Hsdl2 – Hydroxysteroid dehydrogenase-like protein 2 in Mus musculus [Q2TPA8] (entries 1 to 191 of 383)

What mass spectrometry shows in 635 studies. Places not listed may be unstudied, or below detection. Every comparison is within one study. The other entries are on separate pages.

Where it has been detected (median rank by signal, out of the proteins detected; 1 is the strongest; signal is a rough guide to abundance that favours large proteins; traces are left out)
- left atrium; rank 300 of 5300 (2 studies, 290 to 310)
- left ventricle; rank 310 of 4700 (6 studies, 170 to 380)
- right ventricle; rank 320 of 4800 (4 studies, 200 to 350)
- heart; rank 270 of 3300 (39 studies, middle half 210 to 350)
- cardiomyocytes; rank 190 of 1600 (4 studies, 160 to 380)
- brown adipose tissue; rank 300 of 3800 (12 studies, middle half 250 to 350)
- right atrium; rank 370 of 5500 (2 studies, 350 to 380)
- gonadal adipose tissue; rank 410 of 6400 (1 study)
- heart left ventricle; rank 260 of 2500 (8 studies, middle half 210 to 280)
- gonadal white adipocytes; rank 530 of 7600 (1 study)
- kidney tubules; rank 480 of 6100 (2 studies, 440 to 530)
- heart infarct border zone; rank 340 of 2900 (1 study)
- mini-oocytes; rank 560 of 6000 (1 study)
- adipose tissue; rank 600 of 6500 (1 study)
- skeletal muscle fibers; rank 340 of 1800 (1 study)
- diaphragm; rank 610 of 6100 (1 study)
- muscle-tendon junction; rank 490 of 3400 (1 study)
- epididymal white adipose tissue; rank 590 of 4800 (5 studies, 410 to 1100)
- hepatocytes; rank 630 of 5300 (4 studies, 280 to 1500)
- forebrain; rank 830 of 7600 (1 study)
- visceral adipose tissue; rank 880 of 6300 (2 studies, 780 to 980)
- subcutaneous adipose tissue; rank 880 of 6200 (2 studies, 720 to 1000)
- activated splenocytes; rank 800 of 5000 (1 study)
- B16 cells; rank 880 of 5600 (1 study)
- subcutaneous white adipose tissue; rank 930 of 6100 (3 studies, 570 to 1400)
- soleus muscle; rank 710 of 3500 (8 studies, middle half 530 to 790)
- gastric epithelial cells; rank 810 of 4400 (1 study)
- glomerulus; rank 890 of 5100 (4 studies, 600 to 2200)
- podocytes; rank 930 of 5500 (2 studies, 670 to 1200)
- liver; rank 860 of 4500 (94 studies, middle half 670 to 1100)
- stomach; rank 1100 of 7700 (3 studies, 990 to 1900)
- kidney; rank 880 of 4600 (29 studies, middle half 720 to 1200)
- hepatoma cells; rank 1200 of 8600 (1 study)
- tendon; rank 810 of 3600 (1 study)
- cortical astrocytes; rank 1100 of 6500 (1 study)
- thalamus; rank 1300 of 8800 (1 study)
- skeletal muscle; rank 880 of 3500 (12 studies, middle half 550 to 1200)
- dorsal root ganglion; rank 1300 of 7900 (3 studies, 960 to 1300)
- muscle; rank 890 of 3500 (2 studies, 820 to 950)
- thymus; rank 1300 of 7800 (3 studies, 1200 to 2300)
- kidney cortex; rank 640 of 1700 (2 studies, 580 to 700)
- cortical thymic epithelial cells; rank 860 of 2900 (1 study)
- full-grown oocytes; rank 910 of 3200 (2 studies, 500 to 1300)
- intestinal epithelial cells; rank 1400 of 7300 (1 study)
- oocytes; rank 990 of 3600 (4 studies, 820 to 1300)
- Purkinje cells; rank 860 of 2600 (1 study)
- midbrain; rank 1200 of 5100 (1 study)
- spinal cord stem cell cultures; rank 1200 of 4900 (1 study)
- paw skin; rank 1400 of 6900 (2 studies, 1100 to 1700)
- pericytes; rank 1200 of 5000 (1 study)
- liver sinusoidal endothelial cells; rank 1400 of 6500 (1 study)
- induced regulatory T cells; rank 1100 of 3800 (1 study)
- AML cells; rank 1300 of 5600 (1 study)
- thoracic aorta; rank 1600 of 7900 (1 study)
- neural stem cells; rank 1200 of 4000 (3 studies, 220 to 5000)
- marginal zone B cells; rank 1300 of 4900 (1 study)
- splenic marginal zone B cells; rank 1300 of 4900 (1 study)
- liver-recruited macrophages; rank 1300 of 4600 (1 study)
- quadriceps muscle; rank 1100 of 3100 (3 studies, 900 to 2000)
- glomeruli; rank 1900 of 9700 (1 study)
- brain endothelial cells; rank 1300 of 4300 (5 studies, 930 to 1800)
- naive CD8+ T cells; rank 1300 of 4700 (2 studies, 1300 to 1400)
- primary hepatocytes; rank 1400 of 4900 (2 studies, 1100 to 1700)
- colon epithelial cells; rank 1500 of 5800 (4 studies, 1000 to 2300)
- astrocytes; rank 1700 of 6800 (2 studies, 790 to 2500)
- aorta; rank 1300 of 4400 (3 studies, 200 to 2400)
- MutuDC cells; rank 1700 of 6400 (1 study)
- cerebellum; rank 1400 of 4500 (10 studies, middle half 1100 to 1600)
- colon epithelium (Mus musculus with Citrobacter rodentium); rank 1700 of 6300 (1 study)
- small intestine; rank 1600 of 6000 (2 studies, 840 to 2400)
- brainstem; rank 1500 of 5000 (2 studies, 1100 to 1800)
- abscess interface (Mus musculus with Staphylococcus aureus); rank 990 of 2200 (1 study)
- sperm; rank 1400 of 4200 (3 studies, 1200 to 1400)
- ventral tegmental area; rank 1200 of 3200 (1 study)
- suprachiasmatic nucleus; rank 830 of 1500 (1 study)
- kidney (Mus musculus with Mouse kidney parvovirus); rank 1000 of 2100 (1 study)
- splenic red pulp macrophages; rank 1800 of 6400 (1 study)
- kidney glomerulus; rank 2100 of 8800 (1 study)
- circle of Willis; rank 1400 of 4000 (1 study)
- large intestine; rank 1900 of 7300 (1 study)
- peritoneal exudate cells; rank 1500 of 4700 (1 study)
- gastrocnemius muscle; rank 1300 of 3400 (5 studies, 1100 to 2100)
- T cells; rank 1800 of 6100 (3 studies, 1400 to 2900)
- mammary xenograft tumor (Homo sapiens with Mus musculus); rank 2000 of 8100 (1 study)
- lung fibroblasts; rank 1900 of 7100 (1 study)
- reprogrammed hepatocytes; rank 1400 of 3800 (1 study)
- rectus femoris muscle; rank 1200 of 2700 (1 study)
- 2-cell embryo; rank 1100 of 2200 (1 study)
- glomerular endothelial cells; rank 1400 of 4000 (1 study)
- nucleus accumbens; rank 1700 of 5400 (1 study)
- flexor digitorum brevis muscle; rank 970 of 1700 (1 study)
- tibialis anterior muscle; rank 1100 of 2000 (3 studies, 1000 to 1100)
- spleen T cells; rank 1400 of 3300 (1 study)
- 1-cell embryo; rank 1200 of 2500 (1 study)
- cortical cultures; rank 1600 of 4200 (1 study)
- small intestine epithelium; rank 1700 of 4900 (1 study)
- triceps brachii muscle; rank 1100 of 2000 (1 study)
- testis; rank 1800 of 5200 (9 studies, middle half 1500 to 2200)
- peritoneal macrophages; rank 2000 of 6800 (1 study)
- MH22a cells; rank 2000 of 6300 (1 study)
- brain; rank 1900 of 5500 (38 studies, middle half 1600 to 2300)
- hypothalamus; rank 2000 of 6200 (6 studies, 1100 to 3400)
- 4-cell embryo; rank 1500 of 3600 (2 studies, 1100 to 2000)
- cortico-hippocampal neurons; rank 1600 of 3800 (1 study)
- blood progenitor cells; rank 2300 of 8300 (1 study)
- cecum; rank 1700 of 4200 (1 study)
- proximal colon; rank 2000 of 5900 (1 study)
- bone marrow; rank 2100 of 6200 (3 studies, 1700 to 3800)
- 8-cell embryo; rank 1600 of 3900 (2 studies, 1100 to 2200)
- spleen; rank 2300 of 7500 (9 studies, middle half 1700 to 2600)
- peritoneal mast cells; rank 1800 of 4700 (1 study)
- prefrontal cortex; rank 2100 of 6200 (3 studies, 1700 to 3200)
- cytotoxic T cells; rank 2200 of 6600 (5 studies, 300 to 2900)
- reticulocytes; rank 1400 of 2700 (1 study)
- cortical GFP-negative cells; rank 1700 of 3900 (2 studies, 1400 to 2100)
- mesangial cells; rank 1600 of 3500 (1 study)
- extensor digitorum longus muscle; rank 1600 of 3400 (2 studies, 830 to 2400)
- intestine; rank 2400 of 7600 (3 studies, 1400 to 3700)
- mixed forebrain culture; rank 1600 of 3300 (1 study)
- cortical cultures (Mus musculus with Human alphaherpesvirus 1); rank 1800 of 4100 (1 study)
- spinal cord neural stem cells; rank 2100 of 5400 (1 study)
- MII oocytes; rank 2100 of 5200 (3 studies, 950 to 2900)
- CD8+ T cells; rank 2300 of 6700 (11 studies, middle half 2000 to 2500)
- lymph node T cells; rank 2400 of 7000 (1 study)
- spleen B cells; rank 2200 of 5900 (2 studies)
- Hepa 1-6 cells; rank 2500 of 7800 (1 study)
- olfactory bulb; rank 1700 of 3600 (3 studies, 990 to 2300)
- hippocampal slice culture; rank 1200 of 1800 (1 study)
- lens; rank 1600 of 3100 (2 studies, 1400 to 1800)
- pancreas; rank 2500 of 7400 (2 studies, 1800 to 3200)
- pancreatic islets; rank 2500 of 7200 (4 studies, 2100 to 3600)
- ovary; rank 2400 of 6900 (2 studies, 1900 to 3000)
- bone marrow neutrophils; rank 1800 of 3800 (2 studies, 1800 to 1900)
- 3T3-L1 adipocytes; rank 1400 of 2200 (1 study)
- alveolar macrophages; rank 1900 of 4000 (1 study)
- naive CD4+ T cells; rank 1900 of 4200 (2 studies, 1800 to 2100)
- cerebral cortex; rank 2400 of 6500 (10 studies, middle half 2200 to 2600)
- embryo head; rank 2600 of 7400 (1 study)
- spinal cord; rank 1800 of 3400 (4 studies, 1100 to 2300)
- natural killer cells; rank 2100 of 4600 (2 studies, 1700 to 2400)
- CD4+ T cells; rank 2500 of 6600 (8 studies, middle half 1500 to 3000)
- B cells; rank 2400 of 6000 (3 studies, 620 to 2400)
- sciatic nerve; rank 2500 of 6400 (5 studies, 1500 to 3100)
- prostate; rank 1700 of 3100 (2 studies)
- late 2-cell embryo; rank 2300 of 5200 (2 studies, 2100 to 2400)
- Y1 cells; rank 1800 of 3400 (1 study)
- granulosa cells; rank 1800 of 3200 (1 study)
- leukemia stem cells; rank 2400 of 6100 (2 studies, 670 to 4200)
- lung; rank 2400 of 6000 (16 studies, middle half 1900 to 2900)
- bone marrow-derived dendritic cells; rank 1800 of 3200 (1 study)
- pelvis; rank 2500 of 6100 (1 study)
- primary myoblasts; rank 2300 of 5000 (2 studies, 2200 to 2300)
- bone marrow-derived macrophages; rank 2500 of 6200 (7 studies, 2200 to 3700)
- femur; rank 2500 of 6200 (1 study)
- submandibular gland; rank 2000 of 3900 (1 study)
- lung tumor; rank 2400 of 5500 (1 study)
- striatum; rank 2400 of 5700 (7 studies, 1100 to 3300)
- hippocampal neurons; rank 2800 of 7300 (2 studies, 2400 to 3100)
- lens fiber cells; rank 1600 of 2400 (1 study)
- cardiac outflow tract; rank 2600 of 6200 (1 study)
- GT1-7 cells; rank 2000 of 3700 (1 study)
- C2C12 myotubes; rank 2400 of 5400 (2 studies)
- activated B cells; rank 2900 of 7800 (2 studies)
- cerebral microvessels; rank 1600 of 2300 (1 study)
- spermatocytes; rank 2800 of 7000 (1 study)
- corpus callosum; rank 2400 of 5100 (2 studies, 2200 to 2600)
- cortex; rank 2500 of 5400 (2 studies, 2300 to 2600)
- fibroblasts; rank 2700 of 6400 (2 studies, 2200 to 3200)
- morula; rank 2200 of 4300 (2 studies, 2100 to 2300)
- oocytes and preimplantation embryos; rank 1700 of 2600 (1 study)
- activated CD4+ T cells; rank 2300 of 4600 (2 studies, 1900 to 2700)
- LLC cells; rank 2500 of 5500 (1 study)
- iKras PDAC cells; rank 2400 of 5100 (1 study)
- skin; rank 1800 of 2700 (3 studies, 1100 to 2200)
- late 1-cell embryo; rank 2500 of 5200 (2 studies, 2200 to 2900)
- Hoxb8-derived macrophages; rank 2500 of 5100 (2 studies, 1800 to 3200)
- C2C12 cells; rank 2700 of 6100 (2 studies, 2000 to 3500)
- forearm bone; rank 2800 of 6400 (1 study)
- retina; rank 2600 of 5300 (6 studies, 2000 to 4800)
- alveolar type 2 cells; rank 2200 of 3700 (1 study)
- hippocampus; rank 2500 of 5000 (28 studies, middle half 2100 to 2900)
- colon; rank 3100 of 7500 (5 studies, 2500 to 3700)
- Th17 cells; rank 2800 of 6000 (1 study)
- preCFU-E bone marrow progenitors; rank 2400 of 4400 (1 study)
- blood basophils; rank 2200 of 3700 (1 study)
- microglia; rank 2800 of 6100 (8 studies, middle half 2700 to 3000)
- spermatogonia; rank 2800 of 5900 (2 studies, 2400 to 3200)
- N9 microglia; rank 2900 of 6300 (1 study)
- ileum; rank 2900 of 6100 (1 study)
- lymph node fibroblastic reticular cells; rank 1900 of 2800 (1 study)
- distal colon; rank 2900 of 6000 (1 study)